== Protein abundance in gemcitabine-treated co-cultures of human PANC-1 and pancreatic stellate cells [1-223 of 2015] ==

PANC-1 pancreatic cancer cells and human pancreatic stellate cells were grown together and treated with gemcitabine, a nucleoside analogue used against pancreatic cancer. The lysate contains protein from both cell types and was digested with trypsin only.

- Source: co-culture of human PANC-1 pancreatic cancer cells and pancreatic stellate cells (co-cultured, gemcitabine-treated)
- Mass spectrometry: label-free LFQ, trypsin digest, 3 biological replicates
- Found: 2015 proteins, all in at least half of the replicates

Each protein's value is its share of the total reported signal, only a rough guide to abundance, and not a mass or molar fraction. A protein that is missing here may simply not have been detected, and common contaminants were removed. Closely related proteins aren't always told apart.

- ACTG1/ACTB – Actin, cytoplasmic 2  25000 ppm
- EEF1A1/EEF1A1P5 – Elongation factor 1-alpha 1  20000 ppm
- ENO1 – Alpha-enolase  11000 ppm
- GAPDH – Glyceraldehyde-3-phosphate dehydrogenase  11000 ppm
- ALDOA – Fructose-bisphosphate aldolase A  9800 ppm
- PRDX1 – Peroxiredoxin-1  8400 ppm
- PKM – Pyruvate kinase PKM  7700 ppm
- PPIA – Peptidyl-prolyl cis-trans isomerase A  7600 ppm
- CFL1 – Cofilin-1  7500 ppm
- ANXA2/ANXA2P2 – Annexin A2  7500 ppm
- ACTA2/ACTG2 – Actin, aortic smooth muscle  7000 ppm
- HSP90AB1 – Heat shock protein HSP 90-beta  6900 ppm
- TUBA1B – Tubulin alpha-1B chain  6800 ppm
- ACTN4 – Alpha-actinin-4  6700 ppm
- TUBB4B – Tubulin beta-4B chain  6400 ppm
- VIM – Vimentin  6000 ppm
- HSPA8 – Heat shock cognate 71 kDa protein  5900 ppm
- PGK1 – Phosphoglycerate kinase 1  5500 ppm
- S100A6 – Protein S100-A6  5500 ppm
- TPM4 – Tropomyosin alpha-4 chain  5400 ppm
- PFN1 – Profilin-1  5300 ppm
- LDHA – L-lactate dehydrogenase A chain  5200 ppm
- NME2 – Nucleoside diphosphate kinase B  5100 ppm
- YWHAE – 14-3-3 protein epsilon  5000 ppm
- HSPE1 – 10 kDa heat shock protein, mitochondrial  4900 ppm
- MYL6 – Myosin light polypeptide 6  4900 ppm
- YWHAZ – 14-3-3 protein zeta/delta  4800 ppm
- SFN – 14-3-3 protein sigma  4700 ppm
- RAN – GTP-binding nuclear protein Ran  4700 ppm
- TMSB10 – Thymosin beta-10  4600 ppm
- HMGN2 – Non-histone chromosomal protein HMG-17  4600 ppm
- TPI1 – Triosephosphate isomerase  4600 ppm
- S100A11 – Protein S100-A11  4600 ppm
- KRT8 – Keratin, type II cytoskeletal 8  4500 ppm
- TUBB – Tubulin beta chain  4500 ppm
- MYH9 – Myosin-9  4500 ppm
- DSTN – Destrin  4300 ppm
- HSPB1 – Heat shock protein beta-1  4300 ppm
- PREP – Prolyl endopeptidase  4200 ppm
- TMSB4X – Thymosin beta-4  4100 ppm
- MT2A/MT1G – Metallothionein-2  3800 ppm
- HSPD1 – 60 kDa heat shock protein, mitochondrial  3800 ppm
- CALD1 – Caldesmon  3700 ppm
- EEF2 – Elongation factor 2  3700 ppm
- HSPA6/HSPA7 – Heat shock 70 kDa protein 6  3700 ppm
- ALDOC – Fructose-bisphosphate aldolase C  3700 ppm
- KRT18 – Keratin, type I cytoskeletal 18  3600 ppm
- LDHB – L-lactate dehydrogenase B chain  3500 ppm
- NPM1 – Nucleophosmin  3500 ppm
- CALR – Calreticulin  3500 ppm
- TXN – Thioredoxin  3400 ppm
- GSTP1 – Glutathione S-transferase P  3300 ppm
- YWHAQ – 14-3-3 protein theta  3300 ppm
- NAP1L4 – Nucleosome assembly protein 1-like 4  3200 ppm
- PGAM1 – Phosphoglycerate mutase 1  3100 ppm
- AHNAK – Neuroblast differentiation-associated protein AHNAK  3100 ppm
- MYL12A/MYL12B – Myosin regulatory light chain 12A  3100 ppm
- FLNA – Filamin-A  3100 ppm
- HSP90B1 – Endoplasmin  3000 ppm
- TAGLN2 – Transgelin-2  3000 ppm
- KRT19 – Keratin, type I cytoskeletal 19  2900 ppm
- EEF1D – Elongation factor 1-delta  2800 ppm
- CLIC1 – Chloride intracellular channel protein 1  2800 ppm
- HMGB1/HMGB1P1 – High mobility group protein B1  2800 ppm
- HSPA9 – Stress-70 protein, mitochondrial  2800 ppm
- MSN – Moesin  2800 ppm
- CRABP2 – Cellular retinoic acid-binding protein 2  2700 ppm
- CAP1 – Adenylyl cyclase-associated protein 1  2700 ppm
- TPM1 – Tropomyosin alpha-1 chain  2700 ppm
- ARHGDIA – Rho GDP-dissociation inhibitor 1  2700 ppm
- MDH2 – Malate dehydrogenase, mitochondrial  2700 ppm
- P4HB – Protein disulfide-isomerase  2600 ppm
- HNRNPA2B1 – Heterogeneous nuclear ribonucleoproteins A2/B1  2600 ppm
- PARK7 – Parkinson disease protein 7  2600 ppm
- CALU – Calumenin  2600 ppm
- STMN1 – Stathmin  2600 ppm
- EEF1B2 – Elongation factor 1-beta  2500 ppm
- PDIA3 – Protein disulfide-isomerase A3  2500 ppm
- TPT1 – Translationally-controlled tumor protein  2500 ppm
- CSRP1 – Cysteine and glycine-rich protein 1  2500 ppm
- YWHAG – 14-3-3 protein gamma  2400 ppm
- HSP90AA1 – Heat shock protein HSP 90-alpha  2400 ppm
- TAGLN – Transgelin  2400 ppm
- HNRNPK – Heterogeneous nuclear ribonucleoprotein K  2400 ppm
- HSPA5 – Endoplasmic reticulum chaperone BiP  2400 ppm
- VCL – Vinculin  2300 ppm
- PTMA – Prothymosin alpha  2300 ppm
- MIF – Macrophage migration inhibitory factor  2300 ppm
- HSPB6 – Heat shock protein beta-6  2300 ppm
- ANXA1 – Annexin A1  2200 ppm
- NAP1L1 – Nucleosome assembly protein 1-like 1  2200 ppm
- VCP – Transitional endoplasmic reticulum ATPase  2200 ppm
- SUMO2 – Small ubiquitin-related modifier 2  2200 ppm
- PPIB – Peptidyl-prolyl cis-trans isomerase B  2200 ppm
- FLNC – Filamin-C  2200 ppm
- YWHAB – 14-3-3 protein beta/alpha  2100 ppm
- SH3BGRL3 – SH3 domain-binding glutamic acid-rich-like protein 3  2100 ppm
- STIP1 – Stress-induced-phosphoprotein 1  2100 ppm
- GPI – Glucose-6-phosphate isomerase  2100 ppm
- ANXA5 – Annexin A5  2100 ppm
- CLIC4 – Chloride intracellular channel protein 4  2100 ppm
- G6PD – Glucose-6-phosphate 1-dehydrogenase  2100 ppm
- H2AC14/H2AC12/H2AJ/… – Histone H2A type 1-J  2000 ppm
- NME1 – Nucleoside diphosphate kinase A  2000 ppm
- CRIP1 – Cysteine-rich protein 1  1900 ppm
- HSPA1B/HSPA1A – Heat shock 70 kDa protein 1B  1900 ppm
- CD44 – CD44 antigen  1900 ppm
- EEF1G – Elongation factor 1-gamma  1900 ppm
- PLS3 – Plastin-3  1900 ppm
- PDIA4 – Protein disulfide-isomerase A4  1800 ppm
- TUBA1C – Tubulin alpha-1C chain  1800 ppm
- SET/SETSIP – Protein SET  1800 ppm
- ACTN1 – Alpha-actinin-1  1700 ppm
- LGALS1 – Galectin-1  1700 ppm
- EIF5A/EIF5A2/EIF5AL1 – Eukaryotic translation initiation factor 5A-1  1700 ppm
- EZR – Ezrin  1700 ppm
- TKT – Transketolase  1700 ppm
- EIF4A1 – Eukaryotic initiation factor 4A-I  1700 ppm
- MTHFD1 – C-1-tetrahydrofolate synthase, cytoplasmic  1700 ppm
- WDR1 – WD repeat-containing protein 1  1700 ppm
- SERPINH1 – Serpin H1  1700 ppm
- LMNA – Prelamin-A/C  1700 ppm
- FKBP10 – Peptidyl-prolyl cis-trans isomerase FKBP10  1600 ppm
- GART – Trifunctional purine biosynthetic protein adenosine-3  1600 ppm
- S100A4 – Protein S100-A4  1600 ppm
- LGALS3 – Galectin-3  1600 ppm
- H2BC9/H2BC11/H2BC17/… – Histone H2B type 1-H  1600 ppm
- RNH1 – Ribonuclease inhibitor  1600 ppm
- HINT1 – Adenosine 5'-monophosphoramidase HINT1  1600 ppm
- CTTN – Src substrate cortactin  1600 ppm
- PEBP1 – Phosphatidylethanolamine-binding protein 1  1500 ppm
- PPA1 – Inorganic pyrophosphatase  1500 ppm
- HNRNPA1/HNRNPA1L2/HNRNPA1L3 – Heterogeneous nuclear ribonucleoprotein A1  1500 ppm
- FSCN1 – Fascin  1500 ppm
- PTGES3 – Prostaglandin E synthase 3  1500 ppm
- PRDX5 – Peroxiredoxin-5, mitochondrial  1500 ppm
- COTL1 – Coactosin-like protein  1500 ppm
- XRCC6 – X-ray repair cross-complementing protein 6  1500 ppm
- UCHL1 – Ubiquitin carboxyl-terminal hydrolase isozyme L1  1500 ppm
- TPM3 – Tropomyosin alpha-3 chain  1500 ppm
- HNRNPD – Heterogeneous nuclear ribonucleoprotein D0  1500 ppm
- JPT1 – Jupiter microtubule associated homolog 1  1500 ppm
- CALM3/CALM2/CALM1 – Calmodulin-3  1500 ppm
- SFPQ – Splicing factor, proline- and glutamine-rich  1400 ppm
- SOD1 – Superoxide dismutase [Cu-Zn]  1400 ppm
- S100A10 – Protein S100-A10  1400 ppm
- CNBP – CCHC-type zinc finger nucleic acid binding protein  1400 ppm
- EEF1A2 – Elongation factor 1-alpha 2  1300 ppm
- NONO – Non-POU domain-containing octamer-binding protein  1300 ppm
- TALDO1 – Transaldolase  1300 ppm
- GDI2 – Rab GDP dissociation inhibitor beta  1300 ppm
- CTSD – Cathepsin D  1300 ppm
- PCBP1 – Poly(rC)-binding protein 1  1300 ppm
- CD59 – CD59 glycoprotein  1300 ppm
- FKBP1A – Peptidyl-prolyl cis-trans isomerase FKBP1A  1300 ppm
- TTN – Titin  1300 ppm
- LASP1 – LIM and SH3 domain protein 1  1300 ppm
- ANP32A – Acidic leucine-rich nuclear phosphoprotein 32 family member A  1300 ppm
- SEPTIN7 – Septin-7  1300 ppm
- PSAP – Prosaposin  1200 ppm
- TBCA – Tubulin-specific chaperone A  1200 ppm
- MAP4 – Microtubule-associated protein 4  1200 ppm
- SEPTIN2 – Septin-2  1200 ppm
- CCT4 – T-complex protein 1 subunit delta  1200 ppm
- MDH1 – Malate dehydrogenase, cytoplasmic  1200 ppm
- TXNRD1 – Thioredoxin reductase 1, cytoplasmic  1200 ppm
- NCL – Nucleolin  1200 ppm
- TUBB8 – Tubulin beta-8 chain  1200 ppm, found in 2 of 3
- GLO1 – Lactoylglutathione lyase  1200 ppm
- PRPS1 – Ribose-phosphate pyrophosphokinase 1  1200 ppm
- PFKP – ATP-dependent 6-phosphofructokinase, platelet type  1200 ppm
- PRDX3 – Thioredoxin-dependent peroxide reductase, mitochondrial  1200 ppm
- EIF4H – Eukaryotic translation initiation factor 4H  1200 ppm
- TRIM28 – Transcription intermediary factor 1-beta  1200 ppm
- DDT/DDTL – D-dopachrome decarboxylase  1200 ppm
- PSMA1 – Proteasome subunit alpha type-1  1200 ppm
- PSMA5 – Proteasome subunit alpha type-5  1100 ppm
- CCT2 – T-complex protein 1 subunit beta  1100 ppm
- PSMA7 – Proteasome subunit alpha type-7  1100 ppm
- SEPTIN9 – Septin-9  1100 ppm
- PCBP2/PCBP3 – Poly(rC)-binding protein 2  1100 ppm
- GANAB – Neutral alpha-glucosidase AB  1100 ppm
- CCT5 – T-complex protein 1 subunit epsilon  1100 ppm
- ELOC – Elongin-C  1100 ppm
- UBA1 – Ubiquitin-like modifier-activating enzyme 1  1100 ppm
- CSTB – Cystatin-B  1100 ppm
- HMGB2 – High mobility group protein B2  1100 ppm
- CCT8 – T-complex protein 1 subunit theta  1100 ppm
- FABP5 – Fatty acid-binding protein 5  1100 ppm
- CCT6A – T-complex protein 1 subunit zeta  1100 ppm
- CTSB – Cathepsin B  1100 ppm
- GSN – Gelsolin  1100 ppm
- FLNB – Filamin-B  1100 ppm
- RPLP2 – Large ribosomal subunit protein P2  1100 ppm
- IQGAP1 – Ras GTPase-activating-like protein IQGAP1  1100 ppm
- CAPZB – F-actin-capping protein subunit beta  1000 ppm
- DYNLL1 – Dynein light chain 1, cytoplasmic  1000 ppm
- CKB – Creatine kinase B-type  1000 ppm
- RCN1 – Reticulocalbin-1  1000 ppm
- PRKCSH – Glucosidase 2 subunit beta  1000 ppm
- TLN1 – Talin-1  1000 ppm
- CCT3 – T-complex protein 1 subunit gamma  1000 ppm
- ACTR2 – Actin-related protein 2  990 ppm
- GSTO1 – Glutathione S-transferase omega-1  990 ppm
- USP10 – Ubiquitin carboxyl-terminal hydrolase 10  970 ppm
- CAPZA1 – F-actin-capping protein subunit alpha-1  970 ppm
- ARPC5 – Actin-related protein 2/3 complex subunit 5  960 ppm
- RANBP1 – Ran-specific GTPase-activating protein  960 ppm
- TUFM – Elongation factor Tu, mitochondrial  960 ppm
- PDLIM1 – PDZ and LIM domain protein 1  960 ppm
- HNRNPH1 – Heterogeneous nuclear ribonucleoprotein H  950 ppm
- NUDC – Nuclear migration protein nudC  950 ppm
- PRDX6 – Peroxiredoxin-6  950 ppm
- SOD2 – Superoxide dismutase [Mn], mitochondrial  930 ppm
- TCP1 – T-complex protein 1 subunit alpha  930 ppm
- HSPA4 – Heat shock 70 kDa protein 4  930 ppm
- RHOA – Transforming protein RhoA  920 ppm
- EIF3A – Eukaryotic translation initiation factor 3 subunit A  910 ppm
- EHD2 – EH domain-containing protein 2  900 ppm
- BANF1 – Barrier-to-autointegration factor  890 ppm
- OLA1 – Obg-like ATPase 1  880 ppm
- PDIA6 – Protein disulfide-isomerase A6  880 ppm
- PA2G4 – Proliferation-associated protein 2G4  880 ppm

Epithelial keratins 8 and 18 appear alongside stellate-cell proteins such as TPM4, caldesmon and smooth muscle actin. This is consistent with a mixed lysate containing protein from both cell types.